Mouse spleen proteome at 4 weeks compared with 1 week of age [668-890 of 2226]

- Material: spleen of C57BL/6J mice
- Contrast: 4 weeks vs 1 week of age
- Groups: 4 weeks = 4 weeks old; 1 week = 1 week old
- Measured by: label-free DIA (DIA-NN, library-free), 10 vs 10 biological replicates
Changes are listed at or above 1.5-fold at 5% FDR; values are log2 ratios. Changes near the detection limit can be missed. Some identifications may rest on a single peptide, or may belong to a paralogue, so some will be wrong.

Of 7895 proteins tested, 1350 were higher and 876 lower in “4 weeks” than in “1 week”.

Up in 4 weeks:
Abcb9 (ABC-type oligopeptide transporter ABCB9) [Q9JJ59]: +1.4, 10/10 agree; Myo1g (Unconventional myosin-Ig) [Q5SUA5]: +1.4, 10/10 agree; Ass1 (Argininosuccinate synthase) [P16460]: +1.4, 10/10 agree; Ralgps1 (Ras-specific guanine nucleotide-releasing factor RalGPS1) [A2AR50]: +1.4, 10/10 agree; Pik3cd (Phosphatidylinositol 4,5-bisphosphate 3-kinase catalytic subunit delta isoform) [O35904]: +1.4, 10/10 agree; Cd19 (B-lymphocyte antigen CD19) [P25918]: +1.4, 10/10 agree; Abhd14b (Putative protein-lysine deacylase ABHD14B) [Q8VCR7]: +1.4, 10/10 agree; Glb1l (Beta-galactosidase-1-like protein) [Q8VC60]: +1.4, 8/8 agree; Hck (Tyrosine-protein kinase HCK) [P08103]: +1.4, 10/10 agree; Cotl1 (Coactosin-like protein) [Q9CQI6]: +1.4, 10/10 agree; Cyb561d2 (Transmembrane reductase CYB561D2) [Q9WUE3]: +1.4, 10/10 agree; Cd48 (CD48 antigen) [P18181]: +1.4, 10/10 agree; Haao (3-hydroxyanthranilate 3,4-dioxygenase) [Q78JT3]: +1.4, 10/10 agree; Rasal3 (RAS protein activator like-3) [Q8C2K5]: +1.4, 10/10 agree; Uchl1 (Ubiquitin carboxyl-terminal hydrolase isozyme L1) [Q9R0P9]: +1.4, 10/10 agree; Fga (Fibrinogen alpha chain) [E9PV24]: +1.4, 10/10 agree; Gpd1l (Glycerol-3-phosphate dehydrogenase 1-like protein) [Q3ULJ0]: +1.4, 10/10 agree; Casp1 (Caspase-1) [P29452]: +1.4, 10/10 agree; Arpc5l (Actin-related protein 2/3 complex subunit 5-like protein) [Q9D898]: +1.4, 10/10 agree; Ezh1 (Histone-lysine N-methyltransferase EZH1) [P70351]: +1.4, 8/8 agree.
Cd1d1 (Antigen-presenting glycoprotein CD1d1) [P11609]: +1.4, 10/10 agree; Irgm2 (Immunity-related GTPase family M protein 2) [A0A140LIF8]: +1.4, 10/10 agree; Rras2 (Ras-related protein R-Ras2) [P62071]: +1.4, 10/10 agree; Timd4 (T-cell immunoglobulin and mucin domain-containing protein 4) [Q6U7R4]: +1.4, 10/10 agree; Krt18 (Keratin, type I cytoskeletal 18) [P05784]: +1.4, 8/9 agree; Wipf1 (WAS/WASL-interacting protein family member 1) [Q8K1I7]: +1.4, 10/10 agree; Tnfaip8l2 (Tumor necrosis factor alpha-induced protein 8-like protein 2) [Q9D8Y7]: +1.4, 10/10 agree; Ly9 (T-lymphocyte surface antigen Ly-9) [Q01965]: +1.4, 10/10 agree; Lyz1 (Lysozyme C-1) [P17897]: +1.4, 9/9 agree; Plcg2 (1-phosphatidylinositol 4,5-bisphosphate phosphodiesterase gamma-2) [Q8CIH5]: +1.4, 10/10 agree; Myo1f (Unconventional myosin-If) [P70248]: +1.4, 10/10 agree; Sash3 (SAM and SH3 domain-containing protein 3) [Q8K352]: +1.3, 10/10 agree; Nceh1 (Neutral cholesterol ester hydrolase 1) [Q8BLF1]: +1.3, 10/10 agree; Sh3kbp1 (SH3 domain-containing kinase-binding protein 1) [Q8R550]: +1.3, 10/10 agree; Sorl1 (Sortilin-related receptor) [O88307]: +1.3, 10/10 agree; Cfhr2 (Complement factor H-related 2) [A0A668KLU9]: +1.3, 6/6 agree; Lyst (Lysosomal-trafficking regulator) [P97412]: +1.3, 10/10 agree; Dcxr (L-xylulose reductase) [Q91X52]: +1.3, 10/10 agree; Fgr (Tyrosine-protein kinase Fgr) [P14234]: +1.3, 10/10 agree; Ptk2b (Protein-tyrosine kinase 2-beta) [Q9QVP9]: +1.3, 10/10 agree.
Nckap1l (Nck-associated protein 1-like) [Q8K1X4]: +1.3, 10/10 agree; Ighv6-3 (Immunoglobulin heavy variable 6-3) [A0A075B5T2]: +1.3, 10/10 agree; Slc66a3 (Solute carrier family 66 member 3) [Q8C6U2]: +1.3, 10/10 agree; Smim14 (Small integral membrane protein 14) [Q91VT8]: +1.3, 10/10 agree; Was (Actin nucleation-promoting factor WAS) [P70315]: +1.3, 10/10 agree; Nod1 (Nucleotide-binding oligomerization domain-containing protein 1) [Q8BHB0]: +1.3, 10/10 agree; Ackr3 (Atypical chemokine receptor 3) [P56485]: +1.3, 10/10 agree; Adap1 (ArfGAP with dual PH domains 1) [E9PY16]: +1.3, 10/10 agree; Arhgap4 (Rho GTPase-activating protein 4) [B1AUY3]: +1.3, 10/10 agree; Rassf5 (Ras association domain-containing protein 5) [Q5EBH1]: +1.3, 10/10 agree; P2rx4 (P2X purinoceptor 4) [Q9JJX6]: +1.3, 10/10 agree; Clic5 (Chloride intracellular channel protein 5) [Q8BXK9]: +1.3, 10/10 agree; Itgb7 (Integrin beta-7) [P26011]: +1.3, 10/10 agree; Ppp1r18 (Phostensin) [Q8BQ30]: +1.3, 10/10 agree; P18528 (Ig heavy chain V region 6.96): +1.3, 10/10 agree; Itpr3 (Inositol 1,4,5-trisphosphate-gated calcium channel ITPR3) [P70227]: +1.3, 10/10 agree; Psmb8 (Proteasome subunit beta type-8) [P28063]: +1.3, 10/10 agree; Satb1 (DNA-binding protein SATB1) [Q60611]: +1.3, 10/10 agree; Hpx (Hemopexin) [Q91X72]: +1.3, 10/10 agree; Swap70 (Switch-associated protein 70) [Q6A028]: +1.3, 10/10 agree.
Ghdc (GH3 domain-containing protein) [Q99J23]: +1.3, 10/10 agree; Ly6g6f (Ly6g6f protein) [B2RXM6]: +1.3, 10/10 agree; Grap2 (GRB2-related adaptor protein 2) [O89100]: +1.3, 10/10 agree; Ifi47 (GTP-binding protein) [Q61635]: +1.3, 10/10 agree; Mgst1 (Microsomal glutathione S-transferase 1) [Q91VS7]: +1.3, 10/10 agree; Igkv5-39 (Immunoglobulin kappa variable 5-39) [A0A075B5M7]: +1.3, 10/10 agree; Evl (Ena/VASP-like protein) [P70429]: +1.3, 10/10 agree; Pafah1b3 (Platelet-activating factor acetylhydrolase IB subunit alpha1) [Q61205]: +1.3, 10/10 agree; Mdh1 (Malate dehydrogenase, cytoplasmic) [P14152]: +1.3, 10/10 agree; Camk2d (Calcium/calmodulin-dependent protein kinase type II subunit delta) [Q6PHZ2]: +1.3, 10/10 agree; Tor3a (Torsin-3A) [Q9ER38]: +1.3, 10/10 agree; Pdlim2 (PDZ and LIM domain protein 2) [Q8R1G6]: +1.3, 10/10 agree; Itgb2 (Integrin beta-2) [P11835]: +1.3, 10/10 agree; Arhgdib (Rho GDP-dissociation inhibitor 2) [Q61599]: +1.3, 10/10 agree; Kbtbd11 (Kelch repeat and BTB domain-containing protein 11) [Q8BNW9]: +1.3, 10/10 agree; Igkv4-61 (Immunoglobulin kappa chain variable 4-61) [A0A075B5M2]: +1.3, 9/9 agree; Dhdh (Trans-1,2-dihydrobenzene-1,2-diol dehydrogenase) [Q9DBB8]: +1.3, 10/10 agree; Ddt (D-dopachrome decarboxylase) [O35215]: +1.3, 10/10 agree; Galnt12 (Polypeptide N-acetylgalactosaminyltransferase 12) [Q8BGT9]: +1.3, 6/6 agree; Rasa4 (Ras GTPase-activating protein 4) [Q6PFQ7]: +1.3, 10/10 agree.
Rftn1 (Raftlin) [Q6A0D4]: +1.3, 10/10 agree; Trim65 (E3 ubiquitin-protein ligase TRIM65) [Q8BFW4]: +1.3, 10/10 agree; Camk4 (Calcium/calmodulin-dependent protein kinase type IV) [P08414]: +1.3, 10/10 agree; Irf8 (Interferon regulatory factor 8) [P23611]: +1.3, 10/10 agree; Ece1 (Endothelin-converting enzyme 1) [Q4PZA2]: +1.3, 9/10 agree; Nfkbie (NF-kappa-B inhibitor epsilon) [O54910]: +1.3, 10/10 agree; Mras (Ras-related protein M-Ras) [O08989]: +1.3, 6/6 agree; Plpp1 (Phospholipid phosphatase 1) [Q61469]: +1.3, 10/10 agree; Inpp1 (Inositol polyphosphate 1-phosphatase) [P49442]: +1.3, 10/10 agree; Septin1 (Septin-1) [P42209]: +1.3, 10/10 agree; Gpld1 (Phosphatidylinositol-glycan-specific phospholipase D) [O70362]: +1.3, 10/10 agree; Clec2d (C-type lectin domain family 2 member D) [Q91V08]: +1.3, 10/10 agree; Cyria (CYFIP-related Rac1 interactor A) [Q8BHZ0]: +1.3, 10/10 agree; Ifi207 (Interferon-activated gene 207) [E9Q3L4]: +1.3, 10/10 agree; Prkcd (Protein kinase C delta type) [P28867]: +1.3, 10/10 agree; Nfkb2 (Nuclear factor NF-kappa-B p100 subunit) [Q9WTK5]: +1.3, 10/10 agree; Tes (Testin) [P47226]: +1.3, 10/10 agree; Sntb2 (Beta-2-syntrophin) [Q61235]: +1.3, 10/10 agree; Ces1d (Carboxylesterase 1D) [Q8VCT4]: +1.3, 10/10 agree; Fmo5 (Flavin-containing monooxygenase 5) [P97872]: +1.3, 10/10 agree.
Arhgap9 (ArhGAP9) [Q1HDU4]: +1.3, 10/10 agree; Ighv1-76 (Immunoglobulin heavy variable 1-76) [A0A0B4J1N0]: +1.3, 10/10 agree; Abi3 (ABI gene family member 3) [Q8BYZ1]: +1.3, 10/10 agree; Ier3ip1 (Immediate early response 3-interacting protein 1) [Q9CR20]: +1.3, 10/10 agree; Ceacam1 (Cell adhesion molecule CEACAM1) [P31809]: +1.3, 10/10 agree; Dok3 (Docking protein 3) [Q9QZK7]: +1.2, 10/10 agree; Rrm2b (Ribonucleoside-diphosphate reductase subunit M2 B) [Q6PEE3]: +1.2, 10/10 agree; Elmo1 (Engulfment and cell motility protein 1) [Q8BPU7]: +1.2, 10/10 agree; Krt16 (Keratin, type I cytoskeletal 16) [Q9Z2K1]: +1.2, 7/7 agree; Nab1 (NGFI-A-binding protein 1) [Q61122]: +1.2, 10/10 agree; Rac2 (Ras-related C3 botulinum toxin substrate 2) [Q05144]: +1.2, 10/10 agree; Fcgr2 (Low affinity immunoglobulin gamma Fc region receptor II) [P08101]: +1.2, 10/10 agree.

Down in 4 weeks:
Dtl (Denticleless protein homolog) [Q3TLR7]: -1.0, 8/8 agree; Crtap (Cartilage-associated protein) [Q9CYD3]: -1.0, 10/10 agree; Npat (Protein NPAT) [Q8BMA5]: -1.0, 4/4 agree; Cdc45 (Cell division control protein 45 homolog) [Q9Z1X9]: -1.0, 10/10 agree; Nadk2 (NAD kinase 2, mitochondrial) [Q8C5H8]: -1.0, 10/10 agree; Naf1 (H/ACA ribonucleoprotein complex non-core subunit NAF1) [Q3UMQ8]: -1.0, 8/8 agree; Tpx2 (Targeting protein for Xklp2) [A2APB8]: -1.0, 10/10 agree; Pxdn (Peroxidasin homolog) [Q3UQ28]: -1.0, 10/10 agree; Mis12 (Protein MIS12 homolog) [Q9CY25]: -1.0, 10/10 agree; Slc7a5 (Large neutral amino acids transporter small subunit 1) [Q9Z127]: -1.0, 10/10 agree; Rad18 (E3 ubiquitin-protein ligase RAD18) [Q9QXK2]: -1.0, 10/10 agree; Mad2l1 (Mitotic spindle assembly checkpoint protein MAD2A) [Q9Z1B5]: -1.0, 10/10 agree; Camsap2 (Calmodulin-regulated spectrin-associated protein 2) [Q8C1B1]: -1.0, 10/10 agree; Jmy (Junction-mediating and -regulatory protein) [Q9QXM1]: -1.0, 10/10 agree; Steap3 (Metalloreductase STEAP3) [Q8CI59]: -1.0, 10/10 agree; Ifrd2 (Interferon-related developmental regulator 2) [Q9D8U0]: -1.0, 10/10 agree; Fech (Ferrochelatase, mitochondrial) [P22315]: -1.0, 10/10 agree; Alas2 (5-aminolevulinate synthase, erythroid-specific, mitochondrial) [P08680]: -1.0, 9/10 agree; Mthfd2 (Bifunctional methylenetetrahydrofolate dehydrogenase/cyclohydrolase, mitochondrial) [P18155]: -1.0, 10/10 agree; Slbp (Histone RNA hairpin-binding protein) [P97440]: -1.0, 10/10 agree; Nmnat3 (Nicotinamide/nicotinic acid mononucleotide adenylyltransferase 3) [Q99JR6]: -1.0, 10/10 agree; Spc25 (Kinetochore protein Spc25) [Q3UA16]: -1.0, 9/10 agree.
Epdr1 (Mammalian ependymin-related protein 1) [Q99M71]: -1.0, 10/10 agree; Sphk1 (Sphingosine kinase 1) [Q8CI15]: -1.0, 10/10 agree; 2410002F23Rik (RIKEN cDNA 2410002F23 gene) [Q3TE80]: -1.0, 7/7 agree; Fam117a (Protein FAM117A) [Q7TNF9]: -1.0, 10/10 agree; Paics (Bifunctional phosphoribosylaminoimidazole carboxylase/phosphoribosylaminoimidazole succinocarboxamide synthetase) [Q9DCL9]: -1.0, 10/10 agree; Cenpk (Centromere protein K) [Q9ESN5]: -1.0, 10/10 agree; Gins1 (DNA replication complex GINS protein PSF1) [Q9CZ15]: -1.0, 10/10 agree; Mdc1 (Mediator of DNA damage checkpoint protein 1) [Q5PSV9]: -1.0, 10/10 agree; Plscr3 (Phospholipid scramblase 3) [Q9JIZ9]: -1.0, 10/10 agree; Trak2 (Trafficking protein, kinesin-binding 2) [Q6P9N8]: -1.0, 8/8 agree; Orc2 (Origin recognition complex subunit 2) [Q60862]: -1.0, 10/10 agree; Rfc4 (Replication factor C subunit 4) [Q99J62]: -1.0, 10/10 agree; Arhgef25 (Rho guanine nucleotide exchange factor 25) [Q9CWR0]: -1.0, 10/10 agree; Hat1 (Histone acetyltransferase type B catalytic subunit) [Q8BY71]: -1.0, 10/10 agree; Pheta2 (Sesquipedalian-2) [Q14B98]: -1.0, 9/9 agree; Wdtc1 (WD and tetratricopeptide repeats protein 1) [Q80ZK9]: -1.0, 2/2 agree; Ppat (Amidophosphoribosyltransferase) [Q8CIH9]: -1.0, 10/10 agree; Aurkb (Aurora kinase B) [O70126]: -1.0, 10/10 agree; Chac2 (Putative glutathione-specific gamma-glutamylcyclotransferase 2) [Q9CQG1]: -1.0, 10/10 agree; Smarcad1 (SWI/SNF-related matrix-associated actin-dependent regulator of chromatin subfamily A containing DEAD/H box 1) [Q04692]: -1.0, 10/10 agree; Pcyt1a (Choline-phosphate cytidylyltransferase A) [P49586]: -1.0, 10/10 agree; Fads2 (Acyl-CoA 6-desaturase) [Q9Z0R9]: -1.0, 10/10 agree.
Mrfap1 (MORF4 family-associated protein 1) [Q9CQL7]: -1.0, 10/10 agree; Nasp (Nuclear autoantigenic sperm protein) [Q99MD9]: -1.0, 10/10 agree; Poc1a (POC1 centriolar protein homolog A) [Q8JZX3]: -1.0, 10/10 agree; Tnfrsf14 (Tumor necrosis factor receptor superfamily member 14) [Q80WM9]: -1.0, 9/10 agree; Tmod1 (Tropomodulin-1) [P49813]: -1.0, 10/10 agree; Arap3 (Arf-GAP with Rho-GAP domain, ANK repeat and PH domain-containing protein 3) [Q8R5G7]: -1.0, 10/10 agree; Stmn1 (Stathmin) [P54227]: -1.0, 10/10 agree; Rnaseh2c (Ribonuclease H2 subunit C) [Q9CQ18]: -1.0, 10/10 agree; Col24a1 (Collagen alpha-1(XXIV) chain) [Q30D77]: -1.0, 6/6 agree; Rpa2 (Replication protein A 32 kDa subunit) [Q62193]: -1.0, 10/10 agree; Cox17 (Cytochrome c oxidase copper chaperone) [P56394]: -1.0, 10/10 agree; Igf2bp2 (Insulin-like growth factor 2 mRNA-binding protein 2) [Q5SF07]: -1.0, 9/9 agree; Gid8 (Glucose-induced degradation protein 8 homolog) [Q9D7M1]: -1.0, 10/10 agree; Cpeb4 (Cytoplasmic polyadenylation element-binding protein 4) [Q7TN98]: -1.0, 10/10 agree; Knl1 (Outer kinetochore KNL1 complex subunit KNL1) [Q66JQ7]: -1.0, 6/6 agree; Alkbh8 (tRNA (carboxymethyluridine(34)-5-O)-methyltransferase ALKBH8) [Q80Y20]: -1.0, 8/8 agree; Dohh (Deoxyhypusine hydroxylase) [Q99LN9]: -1.0, 10/10 agree; Herc1 (HECT and RLD domain-containing E3 ubiquitin protein ligase family member 1) [E9PZP8]: -0.9, 10/10 agree; Atad2 (ATPase family AAA domain-containing protein 2) [Q8CDM1]: -0.9, 10/10 agree; Abcb4 (Phosphatidylcholine translocator ABCB4) [P21440]: -0.9, 9/9 agree; Pitrm1 (Presequence protease, mitochondrial) [Q8K411]: -0.9, 10/10 agree; Nkx2-3 (Homeobox protein Nkx-2.3) [P97334]: -0.9, 4/4 agree.
Metap2 (Methionine aminopeptidase 2) [O08663]: -0.9, 10/10 agree; Slc38a5 (Sodium-coupled neutral amino acid transporter 5) [Q3U1J0]: -0.9, 10/10 agree; Impdh2 (Inosine-5'-monophosphate dehydrogenase 2) [P24547]: -0.9, 10/10 agree; Agr2 (Anterior gradient protein 2 homolog) [O88312]: -0.9, 3/3 agree; Add2 (Beta-adducin) [Q9QYB8]: -0.9, 10/10 agree; Cdk4 (Cyclin-dependent kinase 4) [P30285]: -0.9, 10/10 agree; Stab2 (Stabilin-2) [Q8R4U0]: -0.9, 10/10 agree; Ncam1 (Neural cell adhesion molecule 1) [P13595]: -0.9, 10/10 agree; Cldn5 (Claudin-5) [O54942]: -0.9, 9/9 agree; Psmd9 (26S proteasome non-ATPase regulatory subunit 9) [Q9CR00]: -0.9, 10/10 agree; Plk1 (Serine/threonine-protein kinase PLK1) [Q07832]: -0.9, 10/10 agree; Dpf3 (Zinc finger protein DPF3) [P58269]: -0.9, 5/5 agree; Q8BGC1 (UPF0489 protein C5orf22 homolog): -0.9, 7/7 agree; Cdc27 (Cell division cycle protein 27 homolog) [A2A6Q5]: -0.9, 10/10 agree; Hirip3 (HIRA-interacting protein 3) [Q8BLH7]: -0.9, 10/10 agree; Olfml3 (Olfactomedin-like protein 3) [Q8BK62]: -0.9, 7/7 agree; Aplf (Aprataxin and PNK-like factor) [Q9D842]: -0.9, 10/10 agree; Glrx5 (Glutaredoxin-related protein 5, mitochondrial) [Q80Y14]: -0.9, 10/10 agree; Ikbip (Inhibitor of nuclear factor kappa-B kinase-interacting protein) [Q9DBZ1]: -0.9, 10/10 agree; Foxo3 (Forkhead box protein O3) [Q9WVH4]: -0.9, 10/10 agree; Topbp1 (DNA topoisomerase 2-binding protein 1) [Q6ZQF0]: -0.9, 10/10 agree; Podxl (Podocalyxin) [Q9R0M4]: -0.9, 9/9 agree.
Cluh (Clustered mitochondria protein homolog) [Q5SW19]: -0.9, 10/10 agree; Rad51 (DNA repair protein RAD51 homolog 1) [Q08297]: -0.9, 9/9 agree; Cmc2 (COX assembly mitochondrial protein 2 homolog) [Q8K199]: -0.9, 10/10 agree; Gemin6 (Gem-associated protein 6) [Q9CX53]: -0.9, 8/9 agree; Tom1l1 (TOM1-like protein 1) [Q923U0]: -0.9, 10/10 agree; Ndc80 (Kinetochore protein NDC80 homolog) [Q9D0F1]: -0.9, 6/6 agree; Tpcn1 (Two pore calcium channel protein 1) [Q9EQJ0]: -0.9, 8/8 agree; Glis2 (Zinc finger protein GLIS2) [Q8VDL9]: -0.9, 10/10 agree; Heatr3 (HEAT repeat-containing protein 3) [Q8BQM4]: -0.9, 10/10 agree; Pigq (Phosphatidylinositol N-acetylglucosaminyltransferase subunit Q) [Q9QYT7]: -0.9, 10/10 agree; Hectd4 (HECT domain E3 ubiquitin protein ligase 4) [E9Q2E4]: -0.9, 10/10 agree; Ech1 (Delta(3,5)-Delta(2,4)-dienoyl-CoA isomerase, mitochondrial) [O35459]: -0.9, 10/10 agree; Banf1 (Barrier-to-autointegration factor) [O54962]: -0.9, 10/10 agree; Bag2 (BAG family molecular chaperone regulator 2) [Q91YN9]: -0.9, 10/10 agree; Mkln1 (Muskelin) [O89050]: -0.9, 10/10 agree; Lin9 (Protein lin-9 homolog) [Q8C735]: -0.9, 8/8 agree; Mcam (Cell surface glycoprotein MUC18) [Q8R2Y2]: -0.9, 10/10 agree; Ccdc167 (Coiled-coil domain-containing protein 167) [Q9D162]: -0.9, 9/9 agree; Memo1 (Protein MEMO1) [Q91VH6]: -0.9, 10/10 agree; H1-0 (Histone H1.0) [P10922]: -0.9, 10/10 agree; Kel (Kell blood group glycoprotein homolog) [Q9EQF2]: -0.9, 10/10 agree; Itgb4 (Integrin beta-4) [A2A863]: -0.9, 5/5 agree.
Uhrf1bp1 (UHRF1 (ICBP90)-binding protein 1) [B2KF50]: -0.9, 4/4 agree.